**Proteins co-purifying with tagged endogenous p53 in mouse embryonic stem cells after doxorubicin, compared with p53-degraded controls**

Mouse TC-1 embryonic stem cells carried an endogenous p53 gene fused at its N terminus to a V5 epitope and an FKBP12(F36V) degron, so that the protein can be pulled down with anti-V5 beads or rapidly destroyed by the dTAG13 compound. The DNA-damaging drug doxorubicin was given for 4 h to activate p53. The control pull-downs came from cells that also received dTAG13 to degrade the bait, so they serve as mock immunoprecipitations. The study asked which cofactors p53 recruits, with a focus on Trim24, a ubiquitin ligase whose PHD domain reads histone H3 lysine 4 when it is unmethylated and whose bromodomain reads acetylated histone.

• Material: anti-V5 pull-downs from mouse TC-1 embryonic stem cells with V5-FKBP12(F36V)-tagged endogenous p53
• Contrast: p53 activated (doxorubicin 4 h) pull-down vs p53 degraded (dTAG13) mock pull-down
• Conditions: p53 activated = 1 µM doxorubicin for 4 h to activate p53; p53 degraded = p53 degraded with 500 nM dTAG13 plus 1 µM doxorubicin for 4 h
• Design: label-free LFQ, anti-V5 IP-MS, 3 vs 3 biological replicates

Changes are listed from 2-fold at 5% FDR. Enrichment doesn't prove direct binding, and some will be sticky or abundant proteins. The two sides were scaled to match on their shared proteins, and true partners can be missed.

Of 230 proteins tested, 3 were enriched.

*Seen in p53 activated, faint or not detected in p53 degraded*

| gene | protein | replicates detected |
| --- | --- | --- |
| Trim24 | Transcription intermediary factor 1-alpha | 3/3 |
| Sumo2/Sumo3 | Small ubiquitin-related modifier 2 | 3/3 |
| Tp53 | Cellular tumor antigen p53 | 3/3 |

Proteins enriched with the bait include p53 and Trim24; both were detected in the activated pull-downs and not detected in the p53-degraded mocks, fitting a p53–Trim24 complex. SUMO2/3 co-purifying is consistent with the known SUMO modification of p53 or its partners, though a direct link is not shown here.